**Homo sapiens ZNHIT6, Box C/D snoRNA protein 1 (entries 1 to 179 of 358)**

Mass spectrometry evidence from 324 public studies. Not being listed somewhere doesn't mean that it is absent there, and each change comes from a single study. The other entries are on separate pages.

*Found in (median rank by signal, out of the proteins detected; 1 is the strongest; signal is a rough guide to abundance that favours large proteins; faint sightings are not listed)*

- RC-K8 cells — no. 1100 of 7800 (1 study)
- SU.86.86 cells — no. 1600 of 7900 (1 study)
- HaCaT cells (Homo sapiens with Human alphaherpesvirus 1) — no. 1400 of 5800 (1 study)
- KYSE-270 cells — no. 1800 of 8300 (1 study)
- MEL202 R625G-DEG cells — no. 1900 of 7900 (1 study)
- OCI-Ly1 cells — no. 1900 of 7900 (1 study)
- GP2d cells — no. 1900 of 6200 (1 study)
- NCI-H1568 cells — no. 2200 of 7200 (1 study)
- embryoid bodies — no. 2300 of 7200 (1 study)
- HT-1080 cells — no. 2500 of 8200 (3 studies, 1500 to 2800)
- NCI-H929 cells — no. 2600 of 8500 (1 study)
- 1321N1 cells — no. 2900 of 11000 (1 study)
- KBM-7 cells — no. 2400 of 7500 (1 study)
- 451Lu cells — no. 1800 of 4000 (1 study)
- head and neck squamous cell carcinoma tumor — no. 2700 of 9200 (1 study)
- OVCAR-8 cells — no. 2300 of 6600 (1 study)
- aortic smooth muscle cells — no. 2100 of 5300 (1 study)
- LM2 cells — no. 2600 of 7400 (1 study)
- prostate cancer cells — no. 2300 of 5800 (2 studies, 540 to 4100)
- mesenchymal stem cells — no. 2500 of 6300 (1 study)
- Flp-In T-REx 293 cells — no. 2900 of 8300 (1 study)
- Kasumi-1 cells — no. 2300 of 5000 (2 studies, 1000 to 3500)
- SK-MEL-147 cells — no. 2900 of 8000 (1 study)
- BT40 cells — no. 2200 of 4600 (1 study)
- NALM-6 cells — no. 3000 of 8100 (1 study)
- JJN-3 cells — no. 3000 of 8400 (1 study)
- MDA-MB-468 cells — no. 3000 of 8200 (2 studies, 2400 to 3600)
- TEX cells — no. 2700 of 6800 (1 study)
- KM12 cells — no. 2800 of 6700 (1 study)
- giant cell tumor of bone cells — no. 2800 of 7000 (1 study)
- Panc-1 cells — no. 2700 of 6600 (5 studies, 1200 to 3300)
- melanoma cells — no. 2900 of 7400 (1 study)
- osteosarcoma cells — no. 2900 of 7100 (1 study)
- Calu-3 cells — no. 2900 of 7400 (2 studies, 2400 to 3400)
- DAOY cells — no. 2600 of 5900 (2 studies, 2200 to 3100)
- fibroblasts (Homo sapiens with Human betaherpesvirus 5) — no. 2900 of 6900 (1 study)
- A549 cells (Homo sapiens with Simian adenovirus Y25 with Severe acute respiratory syndrome coronavirus 2) — no. 2800 of 6400 (1 study)
- SaOS-2 cells — no. 2600 of 5400 (2 studies, 2100 to 3000)
- MDA-MB-231-LM2 cells — no. 2600 of 5600 (1 study)
- HEL92.1.7 cells — no. 2700 of 5800 (1 study)
- K029A cells — no. 2900 of 6600 (1 study)
- HL-60 cells — no. 2700 of 5500 (4 studies, 2000 to 3100)
- Calu-3 cells (Homo sapiens with Severe acute respiratory syndrome coronavirus 2) — no. 3100 of 7400 (3 studies, 2700 to 3600)
- HMy2.C1R cells — no. 3200 of 7700 (1 study)
- PSN1 cells — no. 3500 of 8900 (1 study)
- bladder cancer cell lines — no. 2600 of 4900 (1 study)
- MDA-MB-231 cells — no. 3200 of 7000 (8 studies, middle half 2300 to 5000)
- UT-7 cells — no. 2900 of 5900 (1 study)
- JHOC-5 cells — no. 3100 of 6900 (2 studies, 3000 to 3300)
- bone marrow plasma cells — no. 2900 of 5900 (1 study)
- Caco-2 cells — no. 3200 of 7100 (2 studies, 2900 to 3500)
- T47D cells — no. 2900 of 5600 (1 study)
- SNU-C5 cells (Homo sapiens with Escherichia coli) — no. 3700 of 9100 (1 study)
- HFFF-TERT fibroblasts (Homo sapiens with human cytomegalovirus) — no. 3300 of 7300 (1 study)
- ovarian clear cell carcinoma cells — no. 3000 of 6100 (1 study)
- cultured breast cell line — no. 3200 of 6900 (1 study)
- cancer cell lines — no. 3300 of 6900 (2 studies, 2700 to 3800)
- MIA PaCa-2 cells — no. 3100 of 6500 (6 studies, 2400 to 4000)
- SK-MEL-28 cells — no. 4100 of 11000 (1 study)
- 293T cells (Homo sapiens with Severe acute respiratory syndrome coronavirus 2) — no. 3400 of 7600 (1 study)
- RS4;11 cells — no. 3000 of 5800 (1 study)
- SNU-C5 cells — no. 3600 of 8000 (1 study)
- A549-ACE2 cells — no. 3100 of 5700 (2 studies, 3000 to 3100)
- HCT116 cells — no. 3400 of 7300 (10 studies, middle half 2900 to 4000)
- naive pluripotent stem cells — no. 2700 of 4300 (1 study)
- Huh7 cells (Homo sapiens with Severe acute respiratory syndrome coronavirus 2) — no. 3500 of 7600 (1 study)
- urothelial cells — no. 3500 of 7500 (1 study)
- KMS-34 cells — no. 2800 of 4700 (1 study)
- 293T cells — no. 3500 of 7600 (1 study)
- SUM159PT cells — no. 3200 of 6000 (4 studies, 1500 to 3700)
- NB4 cells — no. 3200 of 6000 (1 study)
- Caco-2 cells (Homo sapiens with Severe acute respiratory syndrome coronavirus 2) — no. 3500 of 7400 (1 study)
- urothelial cells (Homo sapiens with BK polyomavirus) — no. 3600 of 7500 (1 study)
- keratinocytes — no. 2600 of 4000 (1 study)
- RKO cells — no. 3500 of 7000 (5 studies, 1600 to 4000)
- DU145 cells — no. 3200 of 6000 (1 study)
- KG-1 cells — no. 3300 of 6000 (1 study)
- MOLT-4 cells — no. 3000 of 5000 (1 study)
- MD55A3 cells — no. 3700 of 7700 (1 study)
- A375 cells — no. 3600 of 7100 (4 studies, 2200 to 4400)
- A431 cells — no. 3800 of 8000 (2 studies, 2700 to 4900)
- renal proximal tubular epithelial cells — no. 3700 of 7500 (1 study)
- PLB-985 cells — no. 3300 of 5900 (1 study)
- 143B cells — no. 2900 of 4500 (1 study)
- HEK293 cells — no. 3600 of 7200 (24 studies, middle half 2900 to 4300)
- renal proximal tubular epithelial cells (Homo sapiens with BK polyomavirus) — no. 3700 of 7500 (1 study)
- Flp-In 293 cells — no. 3800 of 7700 (1 study)
- SK-BR-3 cells — no. 3300 of 5700 (2 studies, 3000 to 3500)
- HFFF-TERT fibroblasts (Homo sapiens with Human betaherpesvirus 5) — no. 3600 of 7000 (2 studies, 3600 to 3700)
- colorectal cancer organoids — no. 3500 of 6400 (1 study)
- SW480 cells — no. 3900 of 7900 (5 studies, 3100 to 4500)
- foreskin fibroblasts — no. 3700 of 7200 (1 study)
- OCI-AML2 cells — no. 2900 of 4400 (2 studies, 1900 to 3900)
- cervical squamous cell carcinoma cells — no. 3500 of 6300 (1 study)
- WM239A cells — no. 3700 of 7200 (1 study)
- UM-UC-3 cells — no. 3200 of 5200 (1 study)
- gastric cancer cell lines — no. 3800 of 7500 (1 study)
- bone marrow mesenchymal stem cells — no. 3700 of 7100 (1 study)
- ES-2 cells — no. 3100 of 4800 (1 study)
- T24 cells — no. 3900 of 7700 (2 studies, 3200 to 4600)
- KM12L4a cells — no. 3300 of 5600 (1 study)
- HaCaT cells — no. 4100 of 8400 (3 studies, 1300 to 5600)
- SIG-M5 cells — no. 3400 of 5800 (1 study)
- A549 cells (Homo sapiens with Influenza A virus) — no. 4100 of 8600 (1 study)
- H441 cells — no. 3300 of 5400 (2 studies, 1700 to 4900)
- SEM cells — no. 4100 of 8100 (1 study)
- BLM cells — no. 4000 of 7700 (1 study)
- OV81.2 cells — no. 3800 of 7200 (1 study)
- lymphoma cell lines — no. 4300 of 9100 (1 study)
- SK-MEL-2 cells — no. 3700 of 6600 (1 study)
- HT-29 cells — no. 4100 of 8300 (4 studies, 2700 to 5400)
- HEK293T cells — no. 3600 of 6300 (22 studies, middle half 2500 to 3800)
- T-ALL cells — no. 3900 of 7500 (1 study)
- KM12C cells — no. 3800 of 6800 (1 study)
- MOLM-13 cells — no. 3700 of 6600 (2 studies, 2400 to 5100)
- embryonic stem cells — no. 4400 of 9300 (2 studies, 3900 to 4900)
- MM.1S cells — no. 3800 of 6800 (5 studies, 2000 to 4600)
- U2OS cells — no. 3900 of 7200 (6 studies, 2500 to 5300)
- Ramos cells — no. 3100 of 4500 (1 study)
- hESC-derived organoids — no. 4000 of 7200 (1 study)
- N/TERT-1 keratinocytes — no. 3900 of 6900 (1 study)
- OE33 cells — no. 3500 of 5500 (1 study)
- AML cells — no. 3600 of 5700 (1 study)
- DLD-1 cells — no. 4600 of 9300 (2 studies, 4500 to 4700)
- Jurkat cells — no. 4100 of 7500 (7 studies, 1900 to 4800)
- fibroblasts — no. 4100 of 7200 (2 studies, 3200 to 4900)
- pancreatic cancer cells — no. 3800 of 6300 (1 study)
- Huh7 cells — no. 4300 of 8200 (5 studies, 3500 to 5000)
- glioblastoma cells — no. 4500 of 8700 (2 studies, 4400 to 4600)
- NCI-H2030 cells — no. 4300 of 7900 (1 study)
- A549-ACE2 cells (Homo sapiens with Severe acute respiratory syndrome coronavirus 2) — no. 3600 of 5700 (2 studies, 3400 to 3900)
- kidney tubular epithelial cells — no. 4600 of 9200 (1 study)
- KG-1a cells — no. 3700 of 6000 (1 study)
- SKM-1 cells — no. 3700 of 6000 (1 study)
- A549 cells — no. 4000 of 6900 (10 studies, middle half 2900 to 5100)
- AsPC-1 cells — no. 4000 of 6700 (1 study)
- COR-L24 cells — no. 4500 of 8500 (1 study)
- OVCAR-3 cells — no. 4500 of 8700 (2 studies, 4200 to 4800)
- MAST109 cells — no. 4500 of 8700 (1 study)
- Mast97 cells — no. 4600 of 8700 (1 study)
- Merkel cell carcinoma xenograft tumor (Homo sapiens with Mus musculus) — no. 5000 of 11000 (1 study)
- hTERT RPE-1 cells — no. 4100 of 7100 (1 study)
- HPAC cells — no. 3800 of 6100 (1 study)
- SK-N-BE(2) cells — no. 3800 of 6000 (1 study)
- A375R cells — no. 3700 of 5600 (1 study)
- iPSC-derived dopaminergic neurons — no. 4600 of 8800 (1 study)
- MCF7 cells — no. 4400 of 7800 (7 studies, 3000 to 5100)
- THP-1 cells — no. 4000 of 6500 (2 studies, 3900 to 4100)
- LP-1 cells — no. 4500 of 8100 (1 study)
- MV4-11 cells — no. 4100 of 6700 (4 studies, 1700 to 4100)
- VL-17A cells — no. 3900 of 6100 (1 study)
- TIG-3 cells — no. 4100 of 6700 (1 study)
- SH-SY5Y cells — no. 4900 of 9400 (5 studies, 3300 to 5100)
- tumor pericytes — no. 3800 of 5600 (1 study)
- LPS141 cells — no. 4600 of 8200 (1 study)
- LS1034 cells — no. 4500 of 7900 (1 study)
- OCI-AML5 cells — no. 3900 of 5900 (1 study)
- MCF10A cells — no. 4400 of 7400 (3 studies, 2600 to 4800)
- SW620 cells — no. 4400 of 7300 (2 studies, 4300 to 4500)
- HepG2 cells — no. 4600 of 8000 (6 studies, 3000 to 5400)
- SD-1 cells — no. 3900 of 5700 (1 study)
- PC-3 cells — no. 4400 of 7600 (3 studies, 3600 to 5700)
- BT-474 cells — no. 4500 of 7700 (2 studies, 3200 to 5800)
- HFFF2 cells — no. 4200 of 6700 (1 study)
- HUVEC-CS cells — no. 4000 of 5900 (1 study)
- U-937 cells — no. 4200 of 6500 (2 studies, 3500 to 4800)
- EGI-1 cells — no. 3900 of 5800 (1 study)
- EA.hy926 cells — no. 4600 of 7900 (2 studies)
- MM6 cells — no. 4000 of 5900 (1 study)
- induced pluripotent stem cells — no. 4600 of 7900 (6 studies, 1700 to 5900)
- K562 cells — no. 4400 of 7300 (13 studies, middle half 2900 to 4600)
- LS180 cells — no. 5400 of 11000 (1 study)
- OPM-2 cells — no. 4700 of 8100 (1 study)
- LNCaP AI cells — no. 4300 of 6700 (1 study)
- T-REx-293 cells — no. 4400 of 7100 (2 studies, 3200 to 5600)
- trophectoderm-like cells — no. 4900 of 8600 (1 study)
- ML-2 cells — no. 4000 of 5800 (1 study)
- HAP1 cells — no. 4600 of 7600 (5 studies, 3200 to 6000)
- D283 Med cells — no. 5200 of 9600 (1 study)